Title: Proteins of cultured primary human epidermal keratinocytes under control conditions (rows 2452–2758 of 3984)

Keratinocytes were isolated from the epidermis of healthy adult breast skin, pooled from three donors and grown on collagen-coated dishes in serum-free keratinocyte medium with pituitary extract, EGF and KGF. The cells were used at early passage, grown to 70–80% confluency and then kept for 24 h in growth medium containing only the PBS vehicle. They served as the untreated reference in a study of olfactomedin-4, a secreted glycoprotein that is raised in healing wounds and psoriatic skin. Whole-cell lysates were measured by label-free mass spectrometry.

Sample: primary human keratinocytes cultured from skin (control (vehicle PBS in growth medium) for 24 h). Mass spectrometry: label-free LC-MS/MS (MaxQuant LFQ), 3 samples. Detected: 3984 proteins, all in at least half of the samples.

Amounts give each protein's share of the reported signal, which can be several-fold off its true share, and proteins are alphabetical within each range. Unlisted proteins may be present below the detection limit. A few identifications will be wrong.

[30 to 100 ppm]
• ABCB7 – Iron-sulfur clusters transporter ABCB7, mitochondrial
• ABCF3 – ATP-binding cassette sub-family F member 3
• ACAP2 – Arf-GAP with coiled-coil, ANK repeat and PH domain-containing protein 2
• ACP2 – Lysosomal acid phosphatase
• ADAM10 – Disintegrin and metalloproteinase domain-containing protein 10
• ADAM9 – Disintegrin and metalloproteinase domain-containing protein 9
• ADPRS – ADP-ribosylhydrolase ARH3
• AGPAT5 – 1-acyl-sn-glycerol-3-phosphate acyltransferase epsilon
• AIP – AH receptor-interacting protein
• AKT1 – RAC-alpha serine/threonine-protein kinase
• ALCAM – CD166 antigen
• ALG2 – Alpha-1,3/1,6-mannosyltransferase ALG2
• ANAPC7 – Anaphase-promoting complex subunit 7
• AP1M1 – AP-1 complex subunit mu-1
• APPL1 – DCC-interacting protein 13-alpha
• AREG – Amphiregulin
• ARFGEF1 – Brefeldin A-inhibited guanine nucleotide-exchange protein 1
• ARHGAP17 – Rho GTPase-activating protein 17
• ARHGAP18 – Rho GTPase-activating protein 18
• ARHGEF10 – Rho guanine nucleotide exchange factor 10
• ARIH1 – E3 ubiquitin-protein ligase ARIH1
• ARL2BP – ADP-ribosylation factor-like protein 2-binding protein
• ARMC1 – Armadillo repeat-containing protein 1
• ARPP19 – cAMP-regulated phosphoprotein 19
• ATG5 – Autophagy protein 5
• ATG7 – Ubiquitin-like modifier-activating enzyme ATG7
• BABAM2 – BRISC and BRCA1-A complex member 2
• BAG5 – BAG family molecular chaperone regulator 5
• BCKDHA – 2-oxoisovalerate dehydrogenase subunit alpha, mitochondrial
• BCS1L – Mitochondrial chaperone BCS1
• BRD4 – Bromodomain-containing protein 4
• CA13 – Carbonic anhydrase 13
• CBR4 – 3-oxoacyl-[acyl-carrier-protein] reductase
• CCDC50 – Coiled-coil domain-containing protein 50
• CCDC90B – Coiled-coil domain-containing protein 90B, mitochondrial
• CDK11A/CDK11B – Cyclin-dependent kinase 11A
• CEMIP2 – Cell surface hyaluronidase CEMIP2
• CHERP – Calcium homeostasis endoplasmic reticulum protein
• CLASP1 – CLIP-associating protein 1
• CLIP2 – CAP-Gly domain-containing linker protein 2
• CLPTM1 – Putative lipid scramblase CLPTM1
• CLPX – ATP-dependent clpX-like chaperone, mitochondrial
• CMAS – N-acylneuraminate cytidylyltransferase
• CNOT1 – CCR4-NOT transcription complex subunit 1
• CNOT9 – CCR4-NOT transcription complex subunit 9
• CNPY3 – Protein canopy homolog 3
• COG3 – Conserved oligomeric Golgi complex subunit 3
• COL12A1 – Collagen alpha-1(XII) chain
• COPS7A – COP9 signalosome complex subunit 7a
• CRYBG1 – Beta/gamma crystallin domain-containing protein 1
• CSNK1D/CSNK1E – Casein kinase I isoform delta
• CSTF3 – Cleavage stimulation factor subunit 3
• CTSL – Procathepsin L
• CUL4B – Cullin-4B
• CYP2S1 – Cytochrome P450 2S1
• DCUN1D5 – DCN1-like protein 5
• DDR1 – Epithelial discoidin domain-containing receptor 1
• DDX18 – ATP-dependent RNA helicase DDX18
• DERPC – Decreased expression in renal and prostate cancer protein
• DHRS7B – Dehydrogenase/reductase SDR family member 7B
• DLG1 – Disks large homolog 1
• DNAAF5 – Dynein axonemal assembly factor 5
• EDC4 – Enhancer of mRNA-decapping protein 4
• EFCAB5 – EF-hand calcium-binding domain-containing protein 5
• EIF1AD – Probable RNA-binding protein EIF1AD
• EIF2AK2 – Interferon-induced, double-stranded RNA-activated protein kinase
• EIF2B4 – Translation initiation factor eIF2B subunit delta
• ELP3 – Elongator complex protein 3
• EML4 – Echinoderm microtubule-associated protein-like 4
• EPB41L2 – Band 4.1-like protein 2
• ERC1 – ELKS/Rab6-interacting/CAST family member 1
• EXOC8 – Exocyst complex component 8
• EXOSC1 – Exosome complex component CSL4
• EXOSC3 – Exosome complex component RRP40
• EXOSC6 – Exosome complex component MTR3
• EXOSC9 – Exosome complex component RRP45
• FAM114A2 – Protein FAM114A2
• FAM50A – Protein FAM50A
• FDX1 – Adrenodoxin, mitochondrial
• FKBP10 – Peptidyl-prolyl cis-trans isomerase FKBP10
• FLOT2 – Flotillin-2
• FLRT3 – Leucine-rich repeat transmembrane protein FLRT3
• GALK2 – N-acetylgalactosamine kinase
• GALNT1 – Polypeptide N-acetylgalactosaminyltransferase 1
• GALNT7 – N-acetylgalactosaminyltransferase 7
• GET4 – Golgi to ER traffic protein 4 homolog
• GNB4 – Guanine nucleotide-binding protein subunit beta-4
• GNL1 – Guanine nucleotide-binding protein-like 1
• GNPAT – Dihydroxyacetone phosphate acyltransferase
• GPHN – Gephyrin
• GPKOW – G-patch domain and KOW motifs-containing protein
• GPR107 – Protein GPR107
• GPX8 – Probable glutathione peroxidase 8
• GTF2I – General transcription factor II-I
• HDAC1 – Histone deacetylase 1
• HDDC2 – 5'-deoxynucleotidase HDDC2
• HDGFL2 – Hepatoma-derived growth factor-related protein 2
• HIGD2A – HIG1 domain family member 2A, mitochondrial
• HS1BP3 – HCLS1-binding protein 3
• HSD17B2 – 17-beta-hydroxysteroid dehydrogenase type 2
• HSDL1 – Inactive hydroxysteroid dehydrogenase-like protein 1
• HTATSF1 – 17S U2 SnRNP complex component HTATSF1
• HTT – Huntingtin
• IFIT5 – Interferon-induced protein with tetratricopeptide repeats 5
• IGBP1 – Immunoglobulin-binding protein 1
• INTS3 – Integrator complex subunit 3
• INTS5 – Integrator complex subunit 5
• IRGQ – Immunity-related GTPase family Q protein
• ITCH – E3 ubiquitin-protein ligase Itchy homolog
• ITGB5 – Integrin beta-5
• KCMF1 – E3 ubiquitin-protein ligase KCMF1
• L2HGDH – L-2-hydroxyglutarate dehydrogenase, mitochondrial
• LARS2 – Leucine--tRNA ligase, mitochondrial
• LAS1L – Ribosomal biogenesis protein LAS1L
• LCLAT1 – Lysocardiolipin acyltransferase 1
• LEMD3 – Inner nuclear membrane protein Man1
• LLGL1 – Lethal(2) giant larvae protein homolog 1
• LNPK – Endoplasmic reticulum junction formation protein lunapark
• LRRC1 – Leucine-rich repeat-containing protein 1
• LRRC41 – Leucine-rich repeat-containing protein 41
• LRRC8C – Volume-regulated anion channel subunit LRRC8C
• LZTFL1 – Leucine zipper transcription factor-like protein 1
• MACROH2A1 – Core histone macro-H2A.1
• MAD2L1 – Mitotic spindle assembly checkpoint protein MAD2A
• MAIP1 – m-AAA protease-interacting protein 1, mitochondrial
• MAP3K20 – Mitogen-activated protein kinase kinase kinase 20
• MAPK3 – Mitogen-activated protein kinase 3
• MARCHF5 – E3 ubiquitin-protein ligase MARCHF5
• MAVS – Mitochondrial antiviral-signaling protein
• MBP – Myelin basic protein
• MCMBP – Mini-chromosome maintenance complex-binding protein
• MECR – Enoyl-[acyl-carrier-protein] reductase, mitochondrial
• MET – Hepatocyte growth factor receptor
• METTL26 – Methyltransferase-like 26
• MGLL – Monoglyceride lipase
• MIF4GD – MIF4G domain-containing protein
• MIPEP – Mitochondrial intermediate peptidase
• MOB3A – MOB kinase activator 3A
• MPI – Mannose-6-phosphate isomerase
• MRE11 – Double-strand break repair protein MRE11
• MRPL14 – Large ribosomal subunit protein uL14m
• MRPL4 – Large ribosomal subunit protein uL4m
• MRPL44 – Large ribosomal subunit protein mL44
• MRPS31 – Small ribosomal subunit protein mS31
• MRPS33 – Small ribosomal subunit protein mS33
• MRPS7 – Small ribosomal subunit protein uS7m
• MSH2 – DNA mismatch repair protein Msh2
• MSRA – Mitochondrial peptide methionine sulfoxide reductase
• MTA2 – Metastasis-associated protein MTA2
• MTHFD2 – Bifunctional methylenetetrahydrofolate dehydrogenase/cyclohydrolase, mitochondrial
• MTMR1 – Phosphatidylinositol-3-phosphate phosphatase MTMR1
• MTOR – Serine/threonine-protein kinase mTOR
• MTPAP – Poly(A) RNA polymerase, mitochondrial
• MX1 – Interferon-induced GTP-binding protein Mx1
• MZT2A/MZT2B – Mitotic-spindle organizing protein 2A
• NAA35 – N-alpha-acetyltransferase 35, NatC auxiliary subunit
• NAGA – Alpha-N-acetylgalactosaminidase
• NAPRT – Nicotinate phosphoribosyltransferase
• NBAS – NBAS subunit of NRZ tethering complex
• NCAPD2 – Condensin complex subunit 1
• NCAPG – Condensin complex subunit 3
• NCBP2 – Nuclear cap-binding protein subunit 2
• NCK1 – SH2/SH3 adapter protein NCK1
• NDUFA7 – NADH dehydrogenase [ubiquinone] 1 alpha subcomplex subunit 7
• NDUFB6 – NADH dehydrogenase [ubiquinone] 1 beta subcomplex subunit 6
• NDUFV3 – NADH dehydrogenase [ubiquinone] flavoprotein 3, mitochondrial
• NELFA – Negative elongation factor A
• NFS1 – Cysteine desulfurase
• NOLC1 – Nucleolar and coiled-body phosphoprotein 1
• NOSIP – Nitric oxide synthase-interacting protein
• NOTCH1 – Neurogenic locus notch homolog protein 1
• NT5C3A – Cytosolic 5'-nucleotidase 3A
• NUDT2 – Bis(5'-nucleosyl)-tetraphosphatase [asymmetrical]
• NUP107 – Nuclear pore complex protein Nup107
• NUP98 – Nuclear pore complex protein Nup98-Nup96
• OAS3 – 2'-5'-oligoadenylate synthase 3
• ODR4 – Protein odr-4 homolog
• OSBPL3 – Oxysterol-binding protein-related protein 3
• PALS2 – Protein PALS2
• PANK4 – 4'-phosphopantetheine phosphatase
• PCBD1 – Pterin-4-alpha-carbinolamine dehydratase
• PELP1 – Proline-, glutamic acid- and leucine-rich protein 1
• PES1 – Pescadillo homolog
• PHF6 – PHD finger protein 6
• PIGS – GPI-anchor transamidase component PIGS
• PIGT – GPI-anchor transamidase component PIGT
• PITHD1 – PITH domain-containing protein 1
• PLD3 – 5'-3' exonuclease PLD3
• PLEKHA1 – Pleckstrin homology domain-containing family A member 1
• POLR1D – DNA-directed RNA polymerases I and III subunit RPAC2
• POLR2A – DNA-directed RNA polymerase II subunit RPB1
• POLR2C – DNA-directed RNA polymerase II subunit RPB3
• POLR2G – DNA-directed RNA polymerase II subunit RPB7
• PPM1A – Protein phosphatase 1A
• PPM1F – Protein phosphatase 1F
• PPP2R5E – Serine/threonine-protein phosphatase 2A 56 kDa regulatory subunit epsilon isoform
• PPP6R1 – Serine/threonine-protein phosphatase 6 regulatory subunit 1
• PPP6R3 – Serine/threonine-protein phosphatase 6 regulatory subunit 3
• PPT1 – Palmitoyl-protein thioesterase 1
• PRMT3 – Protein arginine N-methyltransferase 3
• PROCR – Endothelial protein C receptor
• PRPF31 – U4/U6 small nuclear ribonucleoprotein Prp31
• PRRC2C – Protein PRRC2C
• PRSS8 – Prostasin
• PSMG4 – Proteasome assembly chaperone 4
• PTCD3 – Small ribosomal subunit protein mS39
• PTK2 – Focal adhesion kinase 1
• PTPN12 – Tyrosine-protein phosphatase non-receptor type 12
• PTPN23 – Tyrosine-protein phosphatase non-receptor type 23
• PTPRF – Receptor-type tyrosine-protein phosphatase F
• PUM1 – Pumilio homolog 1
• PVR – Poliovirus receptor
• QKI – KH domain-containing RNA-binding protein QKI
• QRICH1 – Transcriptional regulator QRICH1
• RAB34 – Ras-related protein Rab-34
• RANBP2 – E3 SUMO-protein ligase RanBP2
• RARS2 – Probable arginine--tRNA ligase, mitochondrial
• RBM14 – RNA-binding protein 14
• RBMX/RBMXL1 – RNA-binding motif protein, X chromosome
• RDH13 – Retinol dehydrogenase 13
• RFC2 – Replication factor C subunit 2
• RFC3 – Replication factor C subunit 3
• RLIG1 – RNA ligase 1
• RNF13 – E3 ubiquitin-protein ligase RNF13
• ROMO1 – Reactive oxygen species modulator 1
• RP2 – Protein XRP2
• RUFY1 – RUN and FYVE domain-containing protein 1
• RWDD1 – RWD domain-containing protein 1
• SCO2 – Protein SCO2 homolog, mitochondrial
• SCRN2 – Secernin-2
• SCYL1 – N-terminal kinase-like protein
• SCYL2 – SCY1-like protein 2
• SELENOF – Selenoprotein F
• SKIC3 – Superkiller complex protein 3
• SLC20A1 – Sodium-dependent phosphate transporter 1
• SLC27A4 – Long-chain fatty acid transport protein 4
• SLC30A1 – Proton-coupled zinc antiporter SLC30A1
• SLC38A5 – Sodium-coupled neutral amino acid transporter 5
• SLC39A14 – Metal cation symporter ZIP14
• SMC3 – Structural maintenance of chromosomes protein 3
• SMYD5 – Protein-lysine N-trimethyltransferase SMYD5
• SORL1 – Sortilin-related receptor
• SPARC – SPARC
• SPART – Spartin
• SPR – Sepiapterin reductase
• SPRYD7 – SPRY domain-containing protein 7
• SRA1 – Steroid receptor RNA activator 1
• SRP19 – Signal recognition particle 19 kDa protein
• SRRM2 – Serine/arginine repetitive matrix protein 2
• SRXN1 – Sulfiredoxin-1
• STARD9 – StAR-related lipid transfer protein 9
• STEAP3 – Metalloreductase STEAP3
• SUPT6H – Transcription elongation factor SPT6
• TAF15 – TATA-binding protein-associated factor 2N
• TAGLN – Transgelin
• TAOK3 – Serine/threonine-protein kinase TAO3
• TAP1 – Antigen peptide transporter 1
• TBC1D2 – TBC1 domain family member 2A
• TBC1D5 – TBC1 domain family member 5
• TBCE – Tubulin-specific chaperone E
• TCEAL6/TCEAL3/TCEAL5 – Transcription elongation factor A protein-like 6
• TCOF1 – Treacle protein
• TEX264 – Testis-expressed protein 264
• TGFB1 – Transforming growth factor beta-1 proprotein
• TIA1 – Cytotoxic granule associated RNA binding protein TIA1
• TK1 – Thymidine kinase, cytosolic
• TMBIM6 – Bax inhibitor 1
• TMEM167A – Protein kish-A
• TMEM30A – Cell cycle control protein 50A
• TMTC3 – Protein O-mannosyl-transferase TMTC3
• TMX4 – Thioredoxin-related transmembrane protein 4
• TNPO3 – Transportin-3
• TOM1L1 – TOM1-like protein 1
• TOP2B – DNA topoisomerase 2-beta
• TOR1B – Torsin-1B
• TRAPPC5 – Trafficking protein particle complex subunit 5
• TRIP10 – Cdc42-interacting protein 4
• TSC22D1 – TSC22 domain family protein 1
• TSR1 – Pre-rRNA-processing protein TSR1 homolog
• TTC27 – Tetratricopeptide repeat protein 27
• TUBGCP2 – Gamma-tubulin complex component 2
• TUBGCP3 – Gamma-tubulin complex component 3
• TXLNA – Alpha-taxilin
• TXNRD2 – Thioredoxin reductase 2, mitochondrial
• UBAP1 – Ubiquitin-associated protein 1
• UBE2R2 – Ubiquitin-conjugating enzyme E2 R2
• UBE3C – Ubiquitin-protein ligase E3C
• UBFD1 – Ubiquitin domain-containing protein UBFD1
• UBXN4 – UBX domain-containing protein 4
• UCK2 – Uridine-cytidine kinase 2
• USP15 – Ubiquitin carboxyl-terminal hydrolase 15
• USP24 – Ubiquitin carboxyl-terminal hydrolase 24
• USP39 – Ubiquitin carboxyl-terminal hydrolase 39
• VPS16 – Vacuolar protein sorting-associated protein 16 homolog
• VPS33B – Vacuolar protein sorting-associated protein 33B
• VPS37B – Vacuolar protein sorting-associated protein 37B
• VTI1A – Vesicle transport through interaction with t-SNAREs homolog 1A
• WASHC2A – WASH complex subunit 2A
• WASHC3 – WASH complex subunit 3
• WDR43 – WD repeat-containing protein 43
• WDR44 – WD repeat-containing protein 44
• WDR75 – WD repeat-containing protein 75
• XPO4 – Exportin-4
• ZFP36L2 – mRNA decay activator protein ZFP36L2
• ZNHIT6 – Box C/D snoRNA protein 1
• ZPR1 – Zinc finger protein ZPR1
• ZRANB2 – Zinc finger Ran-binding domain-containing protein 2